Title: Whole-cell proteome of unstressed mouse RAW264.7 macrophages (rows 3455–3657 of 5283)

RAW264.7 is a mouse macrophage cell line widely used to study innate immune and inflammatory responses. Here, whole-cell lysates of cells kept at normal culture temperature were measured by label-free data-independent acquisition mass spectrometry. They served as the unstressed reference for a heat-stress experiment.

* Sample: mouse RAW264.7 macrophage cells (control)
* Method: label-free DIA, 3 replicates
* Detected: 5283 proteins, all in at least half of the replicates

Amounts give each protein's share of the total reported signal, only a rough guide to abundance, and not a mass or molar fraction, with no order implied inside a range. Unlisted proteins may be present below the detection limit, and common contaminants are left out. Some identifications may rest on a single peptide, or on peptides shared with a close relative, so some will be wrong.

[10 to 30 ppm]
Aagab (Alpha- and gamma-adaptin-binding protein p34); Abcf3 (ATP-binding cassette sub-family F member 3); Acad11 (Acyl-CoA dehydrogenase family member 11); Acss2 (Acetyl-coenzyme A synthetase, cytoplasmic); Adcy7 (Adenylate cyclase type 7); Anapc4 (Anaphase-promoting complex subunit 4); Arfgef1 (Brefeldin A-inhibited guanine nucleotide-exchange protein 1); Asf1a (Histone chaperone ASF1A); Atg4b (Cysteine protease ATG4B); Bag1 (BAG family molecular chaperone regulator 1); Bloc1s4 (Biogenesis of lysosome-related organelles complex 1 subunit 4); Bmp2k (BMP-2-inducible protein kinase); Brox (BRO1 domain-containing protein BROX); C5ar1 (C5a anaphylatoxin chemotactic receptor 1); Cadm1 (Cell adhesion molecule 1).
Capn1 (Calpain-1 catalytic subunit); Cask (Peripheral plasma membrane protein CASK); Casp7 (Caspase-7); Cdkn2aip (CDKN2A-interacting protein); Cep290 (Centrosomal protein of 290 kDa); Ciao3 (Cytosolic iron-sulfur assembly component 3); Clk3 (Dual specificity protein kinase CLK3); Cnot10 (CCR4-NOT transcription complex subunit 10); Cnot4 (CCR4-NOT transcription complex subunit 4); Coa7 (Cytochrome c oxidase assembly factor 7); Commd4 (COMM domain-containing protein 4); Cox17 (Cytochrome c oxidase copper chaperone); Cpd (Carboxypeptidase D); Csrp1 (Cysteine and glycine-rich protein 1); Ctsc (Dipeptidyl peptidase 1).
Ctu1 (Cytoplasmic tRNA 2-thiolation protein 1); Cux1 (Homeobox protein cut-like 1); Cwc27 (Spliceosome-associated protein CWC27 homolog); Dda1 (DET1- and DDB1-associated protein 1); Ddx31 (ATP-dependent DNA helicase DDX31); Dennd10 (DENN domain-containing protein 10); Dhx36 (ATP-dependent DNA/RNA helicase DHX36); Diaph2 (Protein diaphanous homolog 2); Dnaaf10 (Dynein axonemal assembly factor 10); Dnajc15 (DnaJ homolog subfamily C member 15); Dock7 (Dedicator of cytokinesis protein 7); Dph1 (2-(3-amino-3-carboxypropyl)histidine synthase subunit 1); Dynll2 (Dynein light chain 2, cytoplasmic); Eepd1 (Endonuclease/exonuclease/phosphatase family domain-containing protein 1); Epg5 (Ectopic P granules protein 5 homolog).
Evl (Ena/VASP-like protein); Exoc2 (Exocyst complex component 2); Exoc7 (Exocyst complex component 7); Fam91a1 (Protein FAM91A1); Fcf1 (rRNA-processing protein FCF1 homolog); Fgd2 (FYVE, RhoGEF and PH domain-containing protein 2); Flot1 (Flotillin-1); Focad (Focadhesin); FRRS1 (Ferric-chelate reductase 1); Ftsj1 (tRNA (cytidine(32)/guanosine(34)-2'-O)-methyltransferase); Gale (UDP-glucose 4-epimerase); Gga1 (ADP-ribosylation factor-binding protein GGA1); Gins3 (DNA replication complex GINS protein PSF3); Golga3 (Golgin subfamily A member 3); Golga5 (Golgin subfamily A member 5).
Grsf1 (G-rich sequence factor 1); Gstp1 (Glutathione S-transferase P 1); Gtf2e1 (General transcription factor IIE subunit 1); Gtf2e2 (General transcription factor IIE subunit 2); Gtf2f1 (General transcription factor IIF subunit 1); Gtf3c2 (General transcription factor 3C polypeptide 2); H6pd (GDH/6PGL endoplasmic bifunctional protein); Hdac6 (Protein deacetylase HDAC6); Hdhd5 (Haloacid dehalogenase-like hydrolase domain-containing 5); Ifi204 (Interferon-activable protein 204); Itpr2 (Inositol 1,4,5-trisphosphate-gated calcium channel ITPR2); Junb (Transcription factor JunB); Kgd4 (Alpha-ketoglutarate dehydrogenase component 4); Kif21b (Kinesin-like protein KIF21B); Kyat3 (Kynurenine--oxoglutarate transaminase 3).
Lancl1 (Glutathione S-transferase LANCL1); Lias (Lipoyl synthase, mitochondrial); Lman2l (VIP36-like protein); Lrrc8d (Volume-regulated anion channel subunit LRRC8D); Ltv1 (Protein LTV1 homolog); Lyz1 (Lysozyme C-1); Mad1l1 (Mitotic spindle assembly checkpoint protein MAD1); Map2k2 (Dual specificity mitogen-activated protein kinase kinase 2); Mbnl2 (Muscleblind-like protein 2); Med17 (Mediator of RNA polymerase II transcription subunit 17); Mfge8 (Lactadherin); Mgme1 (Mitochondrial genome maintenance exonuclease 1); Mia2 (Melanoma inhibitory activity protein 2); Mink1 (Misshapen-like kinase 1); Mipep (Mitochondrial intermediate peptidase).
Morc3 (MORC family CW-type zinc finger protein 3); Mrpl16 (Large ribosomal subunit protein uL16m); Mrpl27 (Large ribosomal subunit protein bL27m); Mrpl55 (Large ribosomal subunit protein mL55); Mrps2 (Small ribosomal subunit protein uS2m); Mrtfa (Myocardin-related transcription factor A); Msr1 (Macrophage scavenger receptor types I and II); Naa40 (N-alpha-acetyltransferase 40); Nab1 (NGFI-A-binding protein 1); Ncoa3 (Nuclear receptor coactivator 3); Ndufv3 (NADH dehydrogenase [ubiquinone] flavoprotein 3, mitochondrial); Nfatc2 (Nuclear factor of activated T-cells, cytoplasmic 2); Nhlrc3 (NHL repeat-containing protein 3); Nit1 (Deaminated glutathione amidase); Nkrf (NF-kappa-B-repressing factor).
Nlrx1 (NLR family member X1); Nol8 (Nucleolar protein 8); Nr1d1 (Nuclear receptor subfamily 1 group D member 1); Obi1 (ORC ubiquitin ligase 1); Ogfr (Opioid growth factor receptor); Parl (Presenilin-associated rhomboid-like protein, mitochondrial); Patl1 (Protein PAT1 homolog 1); Pdcd2 (Programmed cell death protein 2); Pdia5 (Protein disulfide-isomerase A5); Pdlim2 (PDZ and LIM domain protein 2); Pdp2 ([Pyruvate dehydrogenase [acetyl-transferring]]-phosphatase 2, mitochondrial); Pgap1 (GPI inositol-deacylase); Pip5k1c (Phosphatidylinositol 4-phosphate 5-kinase type-1 gamma); Pnpla6 (Patatin-like phospholipase domain-containing protein 6); Poglut3 (Protein O-glucosyltransferase 3).
Polr1f (DNA-directed RNA polymerase I subunit RPA43); Ppil3 (Peptidyl-prolyl cis-trans isomerase-like 3); Ppm1a (Protein phosphatase 1A); Ppp1r10 (Serine/threonine-protein phosphatase 1 regulatory subunit 10); Ppp1r21 (Protein phosphatase 1 regulatory subunit 21); Ppp3r1 (Calcineurin subunit B type 1); Prim2 (DNA primase large subunit); Ptdss2 (Phosphatidylserine synthase 2); Ptpn7 (Tyrosine-protein phosphatase non-receptor type 7); Pum1 (Pumilio homolog 1); Q91V76 (Ester hydrolase C11orf54 homolog); Q9CRC3 (UPF0235 protein C15orf40 homolog); Q9CYI0 (Protein Njmu-R1); Qtrt2 (Queuine tRNA-ribosyltransferase accessory subunit 2); Rabif (Guanine nucleotide exchange factor MSS4).
Ranbp10 (Ran-binding protein 10); Rassf2 (Ras association domain-containing protein 2); Rbm34 (RNA-binding protein 34); Reps1 (RalBP1-associated Eps domain-containing protein 1); Retreg3 (Reticulophagy regulator 3); Rftn1 (Raftlin); Rgs10 (Regulator of G-protein signaling 10); Rnaseh2a (Ribonuclease H2 subunit A); Rnf114 (E3 ubiquitin-protein ligase RNF114); Rngtt (mRNA-capping enzyme); Rock1 (Rho-associated protein kinase 1); Rpap1 (RNA polymerase II-associated protein 1); Rpp38 (Ribonuclease P protein subunit p38); Rptor (Regulatory-associated protein of mTOR); Rsbn1 (Lysine-specific demethylase 9).
Sars2 (Serine--tRNA ligase, mitochondrial); Scly (Selenocysteine lyase); Sco2 (Protein SCO2 homolog, mitochondrial); Scyl2 (SCY1-like protein 2); Sdf4 (45 kDa calcium-binding protein); Sh2b2 (SH2B adapter protein 2); Sh3glb2 (Endophilin-B2); Shcbp1 (SHC SH2 domain-binding protein 1); Skap2 (Src kinase-associated phosphoprotein 2); Skic3 (Superkiller complex protein 3); Slc29a1 (Equilibrative nucleoside transporter 1); Slc39a7 (Zinc transporter SLC39A7); Smad1/Smad5 (Mothers against decapentaplegic homolog 1); Smim20 (Small integral membrane protein 20); Snip1 (Smad nuclear-interacting protein 1).
Spc25 (Kinetochore protein Spc25); Spryd4 (SPRY domain-containing protein 4); Stn1 (CST complex subunit STN1); Strn4 (Striatin-4); Sun1 (SUN domain-containing protein 1); Suz12 (Polycomb protein Suz12); Tbc1d5 (TBC1 domain family member 5); Tgfb1 (Transforming growth factor beta-1 proprotein); Themis2 (Protein THEMIS2); Thoc3 (THO complex subunit 3); Timm29 (Mitochondrial import inner membrane translocase subunit Tim29); Tmem19 (Transmembrane protein 19); Tmem209 (Transmembrane protein 209); Tor1b (Torsin-1B); Trabd (TraB domain-containing protein).
Trappc4 (Trafficking protein particle complex subunit 4); Trim33 (E3 ubiquitin-protein ligase TRIM33); Trmt5 (tRNA (guanine(37)-N(1))-methyltransferase); Ube2r2 (Ubiquitin-conjugating enzyme E2 R2); Ube4a (Ubiquitin conjugation factor E4 A); Upf2 (Regulator of nonsense transcripts 2); Usf2 (Upstream stimulatory factor 2); Usp19 (Ubiquitin carboxyl-terminal hydrolase 19); Vav3 (Guanine nucleotide exchange factor VAV3); Virma (Protein virilizer homolog); Vps37c (Vacuolar protein sorting-associated protein 37C); Vps41 (Vacuolar protein sorting-associated protein 41 homolog); Vrk2 (Serine/threonine-protein kinase VRK2); Wdfy2 (WD repeat and FYVE domain-containing protein 2); Xdh (Xanthine dehydrogenase/oxidase).
Xirp2 (Xin actin-binding repeat-containing protein 2); Ythdc1 (YTH domain-containing protein 1); Zdhhc13 (Palmitoyltransferase ZDHHC13); Zfand6 (AN1-type zinc finger protein 6); Znf148 (Zinc finger protein 148); Znf330 (Zinc finger protein 330); Znf593 (Zinc finger protein 593); Znf638 (Zinc finger protein 638).